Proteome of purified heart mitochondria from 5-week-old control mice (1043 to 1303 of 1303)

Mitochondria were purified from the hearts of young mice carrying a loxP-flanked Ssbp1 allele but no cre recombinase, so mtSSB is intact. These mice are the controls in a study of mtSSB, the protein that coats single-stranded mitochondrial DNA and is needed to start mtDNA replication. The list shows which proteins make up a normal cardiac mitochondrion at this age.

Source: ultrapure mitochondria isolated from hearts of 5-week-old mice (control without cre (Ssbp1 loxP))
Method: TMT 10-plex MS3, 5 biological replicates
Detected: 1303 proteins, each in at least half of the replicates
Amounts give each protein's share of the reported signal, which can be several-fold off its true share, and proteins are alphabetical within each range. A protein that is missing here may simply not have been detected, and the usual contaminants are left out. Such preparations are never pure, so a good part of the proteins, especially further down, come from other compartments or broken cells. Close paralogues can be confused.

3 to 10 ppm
Mth938 domain-containing protein (Aamdc) [Q8R0P4]: known location: cytoplasm; 4-aminobutyrate aminotransferase, mitochondrial (Abat) [P61922]: known location: mitochondrion; Protein ABHD18 (Abhd18) [Q8C1A9]: known location: secreted; Actin-binding LIM protein 1 (Ablim1) [Q8K4G5]: known location: cytoplasm and cytoskeleton; Acyl-CoA dehydrogenase family member 11 (Acad11) [Q80XL6]: known location: peroxisome and mitochondrion; Acyl-coenzyme A synthetase ACSM5, mitochondrial (Acsm5) [Q8BGA8]: known location: mitochondrion; Acylphosphatase-1 (Acyp1) [P56376]; Aldo-keto reductase family 1 member A1 (Akr1a1) [Q9JII6]: known location: cytoplasm and cytosol; Apolipoprotein A-II (Apoa2) [P09813]: known location: secreted; Apolipoprotein A-IV (Apoa4) [P06728]: known location: secreted; Apolipoprotein C-III (Apoc3) [P33622]: known location: secreted; Arsenite methyltransferase (As3mt) [Q91WU5]: known location: cytoplasm and cytosol; Sodium/potassium-transporting ATPase subunit alpha-2 (Atp1a2) [Q6PIE5]: known location: membrane and cell membrane; V-type proton ATPase subunit E 1 (Atp6v1e1) [P50518]: known location: apical cell membrane and cytoplasmic vesicle; ATP synthase subunit C lysine N-methyltransferase (Atpsckmt) [Q9D1Z3]: known location: mitochondrion; Bcl-2 homologous antagonist/killer (Bak1) [O08734]: known location: mitochondrion.
Apoptosis regulator BAX (Bax) [Q07813]: known location: mitochondrion and cytoplasm; Biglycan (Bgn) [P28653]: known location: secreted and extracellular space; BCL2/adenovirus E1B 19 kDa protein-interacting protein 3 (Bnip3) [O55003]: known location: mitochondrion; Calmodulin-3 (Calm3/Calm2/Calm1) [P0DP28]: known location: cytoplasm and cytoskeleton; Caspase recruitment domain-containing protein 19 (Card19) [Q9D1I2]: known location: endoplasmic reticulum and mitochondrion; Caveolin-1 (Cav1) [P49817]: known location: Golgi and cell membrane; T-complex protein 1 subunit epsilon (Cct5) [P80316]: known location: cytoplasm and cytoskeleton; Cell division control protein 42 homolog (Cdc42) [P60766]: known location: cell membrane and midbody; Mitochondrial tRNA methylthiotransferase CDK5RAP1 (Cdk5rap1) [Q8BTW8]: known location: mitochondrion; Cilia- and flagella-associated protein 43 (Cfap43) [E9Q7R9]: known location: cell projection and cilium; Clustered mitochondria protein homolog (Cluh) [Q5SW19]: known location: cytoplasm and cytoplasmic granule; Bifunctional coenzyme A synthase (Coasy) [Q9DBL7]: known location: cytoplasm and mitochondrion; Collagen alpha-1(I) chain (Col1a1) [P11087]: known location: secreted and extracellular space; Collagen alpha-2(I) chain (Col1a2) [Q01149]: known location: secreted and extracellular space; Collagen alpha-2(IV) chain (Col4a2) [P08122]: known location: secreted and extracellular space; COP9 signalosome complex subunit 8 (Cops8) [Q8VBV7]: known location: cytoplasm and nucleus.
Cytochrome c oxidase assembly protein COX14 (Cox14) [Q8BH51]: known location: mitochondrion; Cytochrome c oxidase subunit 7A2-like, mitochondrial (Cox7a2l) [Q61387]: known location: mitochondrion; Mast cell carboxypeptidase A (Cpa3) [P15089]: known location: cytoplasmic vesicle and secretory vesicle; Homeobox protein cut-like 1 (Cux1) [P53564]: known location: nucleus; Dynactin subunit 2 (Dctn2) [Q99KJ8]: known location: cytoplasm and cytoskeleton; Deoxyguanosine kinase, mitochondrial (Dguok) [Q9QX60]: known location: mitochondrion and cytoplasm; Dehydrogenase/reductase SDR family member 7B (Dhrs7b) [Q99J47]: known location: endoplasmic reticulum; DnaJ homolog subfamily B member 2 (Dnajb2/Dnajb6) [Q9QYI5]: known location: cytoplasm and nucleus; Cytoplasmic dynein 1 intermediate chain 2 (Dync1i2) [O88487]: known location: cytoplasm and cytoskeleton; Elongation factor 1-alpha 1 (Eef1a1) [P10126]: known location: cytoplasm and nucleus; Eukaryotic translation initiation factor 2 subunit 3, X-linked (Eif2s3x/Eif2s3y) [Q9Z0N1]: known location: cytoplasm and cytosol; Eukaryotic initiation factor 4A-I (Eif4a1/Eif4a2/Eif4a3) [P60843]: known location: cytoplasm and perinuclear region; Eukaryotic translation initiation factor 4B (Eif4b) [Q8BGD9]; Eukaryotic translation initiation factor 4H (Eif4h) [Q9WUK2]: known location: cytoplasm and perinuclear region; ER membrane protein complex subunit 2 (Emc2) [Q9CRD2]: known location: endoplasmic reticulum; Emerin (Emd) [O08579]: known location: nucleus.
Echinoderm microtubule-associated protein-like 1 (Eml1) [Q05BC3]: known location: cytoplasm and perinuclear region; Erlin-2 (Erlin2/Erlin1) [Q8BFZ9]: known location: endoplasmic reticulum; Endoplasmic reticulum resident protein 29 (Erp29) [P57759]: known location: endoplasmic reticulum and melanosome; Ubiquitin-like FUBI-ribosomal protein eS30 fusion protein (Fau) [P62862]: known location: nucleus and cytoplasm; Fibrinogen gamma chain (Fgg) [Q8VCM7]: known location: secreted; Bis(5'-adenosyl)-triphosphatase (Fhit) [O89106]: known location: cytoplasm and nucleus; FAD synthase (Flad1) [Q8R123]: known location: cytoplasm; Flotillin-2 (Flot2) [Q60634]: known location: cell membrane and membrane; Fructosamine-3-kinase (Fn3k) [Q9ER35]; Ferritin light chain 1 (Ftl1) [P29391]: known location: cytoplasm and cytoplasmic vesicle; FYVE and coiled-coil domain-containing protein 1 (Fyco1) [Q8VDC1]: known location: cytoplasmic vesicle and autophagosome; Rab GDP dissociation inhibitor beta (Gdi2/Gdi1) [Q61598]: known location: cytoplasm and membrane; Golgin subfamily A member 3 (Golga3) [P55937]: known location: cytoplasm and Golgi; Golgin B1 (Golgb1) [E9QAH1]; Aspartate aminotransferase, cytoplasmic (Got1) [P05201]: known location: cytoplasm; Glucose-6-phosphate isomerase (Gpi) [P06745]: known location: cytoplasm and secreted.
G-protein-signaling modulator 1 (Gpsm1) [Q6IR34]: known location: cytoplasm and cytosol; Gelsolin (Gsn) [P13020]: known location: cytoplasm and cytoskeleton; Glutathione S-transferase Mu 1 (Gstm1) [P10649]: known location: cytoplasm; GTP-binding protein 8 (Gtpbp8) [Q9CY28]; Haloacid dehalogenase-like hydrolase domain-containing protein 2 (Hdhd2) [Q3UGR5]; Vigilin (Hdlbp) [Q8VDJ3]: known location: cytoplasm and nucleus; Heterogeneous nuclear ribonucleoprotein A/B (Hnrnpab) [Q99020]: known location: nucleus and cytoplasm; Heterogeneous nuclear ribonucleoprotein H2 (Hnrnph2/Hnrnph1) [P70333]: known location: nucleus and nucleoplasm; Heat shock protein beta-7 (Hspb7) [P35385]: known location: cytoplasm and nucleus; Inhibitor of nuclear factor kappa-B kinase-interacting protein (Ikbip) [Q9DBZ1]: known location: endoplasmic reticulum; Importin subunit beta-1 (Kpnb1) [P70168]: known location: cytoplasm and nucleus; LIM and SH3 domain protein 1 (Lasp1) [Q61792]: known location: cytoplasm and cell cortex; L-lactate dehydrogenase A chain (Ldha) [P06151]: known location: cytoplasm; LIM and calponin homology domains-containing protein 1 (Limch1) [Q3UH68]: known location: cytoplasm and cytoskeleton; Lipoyl amidotransferase LIPT1, mitochondrial (Lipt1) [Q8VCM4]: known location: mitochondrion; Protein ERGIC-53 (Lman1) [Q9D0F3]: known location: endoplasmic reticulum and Golgi.
Putative RNA-binding protein Luc7-like 2 (Luc7l2/Luc7l) [Q7TNC4]: known location: nucleus and nucleoplasm; Dual specificity mitogen-activated protein kinase kinase 4 (Map2k4) [P47809]: known location: cytoplasm and nucleus; Matrin-3 (Matr3) [Q8K310]: known location: nucleus; MAPK regulated corepressor interacting protein 2 (Mcrip2) [Q9CQB2]: known location: cytoplasm and stress granule; Calcium uptake protein 2, mitochondrial (Micu2) [Q8CD10]: known location: mitochondrion; Mitochondrial dynamics protein MID51 (Mief1) [Q8BGV8]: known location: mitochondrion; Macrophage migration inhibitory factor (Mif) [P34884]: known location: secreted and cytoplasm; Small ribosomal subunit protein mS25 (Mrps25) [Q9D125]: known location: mitochondrion; C-1-tetrahydrofolate synthase, cytoplasmic (Mthfd1) [Q922D8]: known location: cytoplasm; 5-taurinomethyluridine-[tRNA] synthase subunit MTO1, mitochondrial (Mto1) [Q923Z3]: known location: mitochondrion; Myosin regulatory light chain 2, atrial isoform (Myl7) [Q9QVP4]; Neutral cholesterol ester hydrolase 1 (Nceh1) [Q8BLF1]: known location: cell membrane and microsome; Nuclear receptor coactivator 4 (Ncoa4) [Q5U4H9]: known location: cytoplasmic vesicle and autophagosome; Protein NDRG2 (Ndrg2) [Q9QYG0]: known location: cytoplasm and perinuclear region; BOS complex subunit NOMO1 (Nomo1) [Q6GQT9]: known location: endoplasmic reticulum; NSFL1 cofactor p47 (Nsfl1c) [Q9CZ44]: known location: nucleus and Golgi.
Cytosolic 5'-nucleotidase 3A (Nt5c3a) [Q9D020]: known location: cytoplasm; 5'-nucleotidase domain-containing protein 3 (Nt5dc3) [Q3UHB1]; Nucleobindin-1 (Nucb1) [Q02819]: known location: Golgi and cytoplasm; Acyl-coenzyme A diphosphatase NUDT19 (Nudt19) [P11930]: known location: peroxisome; Obscurin (Obscn) [A2AAJ9]: known location: cytoplasm and myofibril; Putative monooxygenase p33MONOX (P33monox) [Q9DBN4]: known location: cytoplasm; Protein kinase C and casein kinase II substrate protein 3 (Pacsin3) [Q99JB8]: known location: cytoplasm and cell membrane; Probable proline--tRNA ligase, mitochondrial (Pars2) [Q8CFI5]: known location: mitochondrion; Poly(rC)-binding protein 2 (Pcbp2) [Q61990]: known location: nucleus and cytoplasm; Phosphoenolpyruvate carboxykinase [GTP], mitochondrial (Pck2) [Q8BH04]: known location: mitochondrion; 6-phosphogluconolactonase (Pgls) [Q9CQ60]: known location: cytoplasm; Membrane-associated progesterone receptor component 2 (Pgrmc2) [Q80UU9]: known location: membrane and nucleus; CDP-diacylglycerol--glycerol-3-phosphate 3-phosphatidyltransferase, mitochondrial (Pgs1) [Q8BHF7]: known location: mitochondrion; Phosphatidylserine decarboxylase proenzyme, mitochondrial (Pisd) [Q8BSF4]: known location: mitochondrion and cytoplasm; Paroxysmal nonkinesiogenic dyskinesia (Pnkd) [A0A0R4J1J1]; DNA-directed RNA polymerase, mitochondrial (Polrmt) [Q8BKF1]: known location: mitochondrion.
Peroxiredoxin-2 (Prdx2) [Q61171]: known location: cytoplasm; Peripherin (Prph) [P15331]: known location: cytoplasm and cytoskeleton; Proteasome subunit alpha type-1 (Psma1) [Q9R1P4]: known location: cytoplasm and nucleus; 26S proteasome regulatory subunit 6A (Psmc3) [O88685]: known location: cytoplasm and nucleus; Transcriptional activator protein Pur-alpha (Pura) [P42669]: known location: nucleus; Pseudouridylate synthase 1 homolog (Pus1) [Q9WU56]: known location: nucleus and cytoplasm; tRNA pseudouridine synthase-like 1 (Pusl1) [A2ADA5]; Synaptic plasticity regulator PANTS (Q3U595): known location: synapse and synaptic cleft; Uncharacterized protein FLJ45252 homolog (Q6PIU9); Ras-related protein Rab-12 (Rab12) [P35283]: known location: recycling endosome membrane and lysosome; Ras-related protein Rab-18 (Rab18) [P35293]: known location: endoplasmic reticulum and Golgi; Ras-related protein Rab-24 (Rab24) [P35290]: known location: cytoplasm and cytosol; Arginine--tRNA ligase, cytoplasmic (Rars1) [Q9D0I9]: known location: cytoplasm and cytosol; Radixin (Rdx) [P26043]: known location: cell membrane and cytoplasm; Receptor expression-enhancing protein (Reep5) [G3X8R0]; Rho-associated protein kinase 2 (Rock2) [P70336]: known location: cytoplasm and cell membrane.
Ribose-5-phosphate isomerase (Rpia) [P47968]; Large ribosomal subunit protein eL29 (Rpl29) [P47915]: known location: cytoplasm; Large ribosomal subunit protein uL3 (Rpl3) [P27659]: known location: nucleus and nucleolus; Small ribosomal subunit protein eS8 (Rps8) [P62242]: known location: cytoplasm and membrane; Sterile alpha motif domain-containing protein 9-like (Samd9l) [Q69Z37]: known location: early endosome and mitochondrion; Sarcosine dehydrogenase, mitochondrial (Sardh) [Q99LB7]: known location: mitochondrion; Serine--tRNA ligase, cytoplasmic (Sars1) [P26638]: known location: cytoplasm and nucleus; Septin-11 (Septin11) [Q8C1B7]: known location: cytoplasm and cytoskeleton; Septin-9 (Septin9) [Q80UG5]: known location: cytoplasm and cytoskeleton; Alpha-1-antitrypsin 1-3 (Serpina1c/Serpina1a) [Q00896]: known location: secreted; Alpha-1-antitrypsin 1-4 (Serpina1d) [Q00897]: known location: secreted; Splicing factor, proline- and glutamine-rich (Sfpq) [Q8VIJ6]: known location: nucleus and cytoplasm; Delta-sarcoglycan (Sgcd) [P82347]: known location: cell membrane and sarcolemma; Endophilin-B1 (Sh3glb1) [Q9JK48]: known location: cytoplasm and Golgi; NAD-dependent protein deacetylase sirtuin-2 (Sirt2) [Q8VDQ8]: known location: nucleus and cytoplasm; Sorting nexin-2 (Snx2) [Q9CWK8]: known location: early endosome membrane and cell projection.
Spartin (Spart) [Q8R1X6]: known location: cytoplasm and midbody; StAR-related lipid transfer protein 7, mitochondrial (Stard7) [Q8R1R3]: known location: mitochondrion; Supervillin (Svil) [Q8K4L3]: known location: cell membrane and cytoplasm; Heterogeneous nuclear ribonucleoprotein Q (Syncrip) [Q7TMK9]: known location: nucleus and nucleoplasm; Tafazzin (Tafazzin) [Q91WF0]: known location: mitochondrion; Transcription elongation factor, mitochondrial (Tefm) [Q5SSK3]: known location: mitochondrion; Testin (Tes) [P47226]: known location: cytoplasm and cell junction; Serotransferrin (Tf) [Q921I1]: known location: secreted; Dimethyladenosine transferase 2, mitochondrial (Tfb2m) [Q3TL26]: known location: mitochondrion; Talin-2 (Tln2) [Q71LX4]: known location: cytoplasm and cell junction; Transmembrane protein 177 (Tmem177) [Q8BPE4]: known location: mitochondrion; Trimethyllysine dioxygenase, mitochondrial (Tmlhe) [Q91ZE0]: known location: mitochondrion; Mitochondrial import receptor subunit TOM34 (Tomm34) [Q9CYG7]: known location: cytoplasm and mitochondrion; DNA topoisomerase 3-alpha (Top3a) [O70157]: known location: mitochondrion; Tropomyosin alpha-4 chain (Tpm4) [Q6IRU2]: known location: cytoplasm and cytoskeleton; TraB domain-containing protein (Trabd) [Q99JY4].
Trafficking protein, kinesin binding 2 (Trak2) [G3UYW9]; Tubulin alpha-1C chain (Tuba1c/Tuba1a/Tuba1b/…) [P68373]: known location: cytoplasm and cytoskeleton; Thioredoxin domain-containing protein 5 (Txndc5) [Q91W90]: known location: endoplasmic reticulum; Ubiquitin-associated protein 2-like (Ubap2l) [Q80X50]: known location: nucleus and chromosome; Putative mitochondrial transporter UCP3 (Ucp3) [P56501]: known location: mitochondrion; Vesicle-associated membrane protein-associated protein B (Vapb) [Q9QY76]: known location: endoplasmic reticulum; von Willebrand factor A domain-containing protein 5A (Vwa5a) [Q99KC8].

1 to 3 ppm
THO complex subunit 4 (Alyref/Alyref2) [O08583]: known location: nucleus and cytoplasm; Ankyrin-1 (Ank1) [Q02357]: known location: cytoplasm and cytoskeleton; Annexin A6 (Anxa6) [P14824]: known location: cytoplasm and melanosome; Adenylyl cyclase-associated protein 1 (Cap1) [P40124]: known location: cell membrane; T-complex protein 1 subunit beta (Cct2) [P80314]: known location: cytoplasm; T-complex protein 1 subunit zeta (Cct6a) [P80317]: known location: cytoplasm; Protein CDV3 (Cdv3) [Q4VAA2]: known location: cytoplasm; Mitochondrial intermembrane space import and assembly protein 40 (Chchd4) [Q8VEA4]: known location: mitochondrion; Clathrin interactor 1 (Clint1) [Q99KN9]: known location: cytoplasm and perinuclear region; Clusterin (Clu) [Q06890]: known location: secreted and nucleus; Protein canopy homolog 2 (Cnpy2) [Q9QXT0]: known location: endoplasmic reticulum; Cordon-bleu protein-like 1 (Cobll1) [Q3UMF0]; Procollagen galactosyltransferase 1 (Colgalt1) [Q8K297]: known location: endoplasmic reticulum; Coronin-1A (Coro1a) [O89053]: known location: cytoplasm and cytoskeleton; Drebrin-like protein (Dbnl) [Q62418]: known location: cytoplasm and cytoskeleton; Dynactin subunit 1 (Dctn1) [O08788]: known location: cytoplasm and cytoskeleton; ATP-dependent RNA helicase DDX3Y (Ddx3y/D1Pas1/Ddx3x) [Q62095]: known location: cytoplasm and nucleus; Cytoplasmic dynein 1 light intermediate chain 2 (Dync1li2) [Q6PDL0]: known location: cytoplasm and cytoskeleton; Peptidyl-prolyl cis-trans isomerase FKBP1A (Fkbp1a) [P26883]: known location: cytoplasm and cytosol; RNA-binding protein FXR1 (Fxr1) [Q61584]: known location: cytoplasm and cytoplasmic ribonucleoprotein granule; Ras GTPase-activating protein-binding protein 1 (G3bp1) [P97855]: known location: cytoplasm and cytosol; Golgi apparatus protein 1 (Glg1) [Q61543]: known location: cell membrane and Golgi; Golgin subfamily A member 2 (Golga2) [Q921M4]: known location: Golgi and endoplasmic reticulum; Golgin subfamily A member 4 (Golga4) [Q91VW5]: known location: cytoplasm and Golgi; Protein Hook homolog 3 (Hook3) [Q8BUK6]: known location: cytoplasm and cytoskeleton.
Heat shock 70 kDa protein 1-like (Hspa1l) [P16627]; Keratin, type I cytoskeletal 19 (Krt19) [P19001]; LIM and cysteine-rich domains protein 1 (Lmcd1) [Q8VEE1]: known location: cytoplasm and nucleus; LIM domain only 7 (Lmo7) [E9PYI7]; Magnesium-dependent phosphatase 1 (Mdp1) [Q9D967]; Small ribosomal subunit protein uS3m (Mrps24) [Q9CQV5]: known location: mitochondrion; Gtpbp5 protein (Mtg2) [I6L986]; Monofunctional C1-tetrahydrofolate synthase, mitochondrial (Mthfd1l) [Q3V3R1]: known location: mitochondrion; Peptide chain release factor 1, mitochondrial (Mtrf1) [Q8K126]: known location: mitochondrion; Myosin-2 (Myh2) [G3UW82]: known location: cytoplasm and myofibril; Nucleolar protein 3 (Nol3) [Q9D1X0]: known location: cytoplasm and mitochondrion; NAD(P)H pyrophosphatase NUDT13, mitochondrial (Nudt13) [Q8JZU0]: known location: mitochondrion; Polyadenylate-binding protein 1 (Pabpc1) [P29341]: known location: cytoplasm and stress granule; Choline-phosphate cytidylyltransferase A (Pcyt1a) [P49586]: known location: cytoplasm and cytosol; ATP-dependent 6-phosphofructokinase, muscle type (Pfkm/Pfkl) [P47857]: known location: cytoplasm and cell projection; Plasminogen receptor (KT) (Plgrkt) [Q9D3P8]: known location: cell membrane; PRELI domain containing protein 3B (Prelid3b) [Q9CYY7]; cAMP-dependent protein kinase type I-alpha regulatory subunit (Prkar1a) [Q9DBC7]: known location: cell membrane; 26S proteasome regulatory subunit 7 (Psmc2) [P46471]: known location: cytoplasm; Pyrroline-5-carboxylate reductase 2 (Pycr2) [Q922Q4]: known location: cytoplasm and mitochondrion; Ras-related protein Rab-9A (Rab9a) [Q9R0M6]: known location: cell membrane and endoplasmic reticulum; Large ribosomal subunit protein eL36 (Rpl36) [P47964]: known location: cytoplasm and cytosol; Small ribosomal subunit protein eS26 (Rps26) [P62855]: known location: cytoplasm and cytosol; Mitochondrial mRNA pseudouridine synthase Rpusd3 (Rpusd3) [Q14AI6]: known location: mitochondrion; Septin-2 (Septin2) [P42208]: known location: cytoplasm and cytoskeleton.
Sideroflexin-1 (Sfxn1) [Q99JR1]: known location: mitochondrion; Stromal membrane-associated protein 2 (Smap2) [Q7TN29]: known location: cytoplasm; Small integral membrane protein 12 (Smim12) [Q78RX3]: known location: membrane; Smtn [D3YVS1]; Lupus La protein homolog (Ssb) [P32067]: known location: nucleus; Stomatin (Stom) [P54116]: known location: cell membrane and cytoplasm; Syntaxin-17 (Stx17) [Q9D0I4]: known location: endoplasmic reticulum and smooth endoplasmic reticulum membrane; Protein-glutamine gamma-glutamyltransferase 2 (Tgm2) [P21981]: known location: cytoplasm and cytosol; Target of Myb1 membrane trafficking protein (Tom1) [O88746]: known location: cytoplasm and endosome membrane; Mitochondrial import receptor subunit TOM7 homolog (Tomm7) [Q9D173]: known location: mitochondrion; Multifunctional methyltransferase subunit TRM112-like protein (Trmt112) [Q9DCG9]: known location: nucleus and nucleoplasm; Tetratricopeptide repeat protein 19, mitochondrial (Ttc19) [Q8CC21]: known location: mitochondrion; Mitochondrial brown fat uncoupling protein 1 (Ucp1) [P12242]: known location: mitochondrion; Uracil-DNA glycosylase (Ung) [P97931]: known location: mitochondrion and nucleus; Wolframin (Wfs1) [P56695]: known location: endoplasmic reticulum and cytoplasmic vesicle; 14-3-3 protein eta (Ywhah) [P68510]: known location: cytoplasm; Zyxin (Zyx) [Q62523]: known location: cytoplasm and cytoskeleton.

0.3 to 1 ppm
Armadillo repeat-containing protein 10 (Armc10) [Q9D0L7]: known location: endoplasmic reticulum and mitochondrion; Bridging integrator 2 (Bin2) [D3Z6Q9]: known location: cytoplasm and cell projection; Quinone oxidoreductase-like protein 2 (Cryzl2) [Q3UNZ8]; Decorin (Dcn) [P28654]: known location: secreted and extracellular space; ATP-dependent RNA helicase DDX19A (Ddx19a) [Q61655]: known location: cytoplasm and nucleus; EF-hand domain-containing protein D2 (Efhd2) [Q9D8Y0]: known location: membrane raft; GTP-binding protein 10 (Gtpbp10) [Q8K013]: known location: nucleus and nucleolus; Hypoxia up-regulated protein 1 (Hyou1) [Q9JKR6]: known location: endoplasmic reticulum; Immunoglobulin-binding protein 1 (Igbp1/Igbp1b) [Q61249]: known location: cytoplasm; Lamin-B2 (Lmnb2) [P21619]: known location: nucleus; Lipoprotein lipase (Lpl) [P11152]: known location: cell membrane and secreted; Alpha-2-macroglobulin receptor-associated protein (Lrpap1) [P55302]: known location: rough endoplasmic reticulum lumen and endoplasmic reticulum; Mitochondrial fission regulator 1 (Mtfr1) [Q99MB2]: known location: mitochondrion; Mitochondrial nucleoid-associated protein 1 (Mtnap1) [Q6PIX9]: known location: mitochondrion; Nebulin (Neb) [A2AQB2]; Peroxisomal membrane protein PEX14 (Pex14) [Q9R0A0]: known location: peroxisome; Palmitoyl-protein thioesterase 1 (Ppt1) [O88531]: known location: lysosome and secreted; 26S proteasome non-ATPase regulatory subunit 9 (Psmd9) [Q9CR00]; Small ribosomal subunit protein uS2 (Rpsa) [P14206]: known location: cell membrane and cytoplasm; Antithrombin-III (Serpinc1) [P32261]: known location: secreted and extracellular space; Synaptopodin-2 (Synpo2) [Q91YE8]: known location: nucleus and cytoplasm; Transmembrane protein 160 (Tmem160) [Q9D938]: known location: mitochondrion; Twinkle mtDNA helicase (Twnk) [Q8CIW5]: known location: mitochondrion.

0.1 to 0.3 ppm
Protein FAM210B, mitochondrial (Fam210b) [Q9D8B6]: known location: mitochondrion; Golgin subfamily A member 5 (Golga5) [Q9QYE6]: known location: Golgi; Mitochondrial ribosome-associated GTPase 1 (Mtg1) [Q8R2R6]: known location: mitochondrion; Reticulocalbin-3 (Rcn3) [Q8BH97]: known location: endoplasmic reticulum.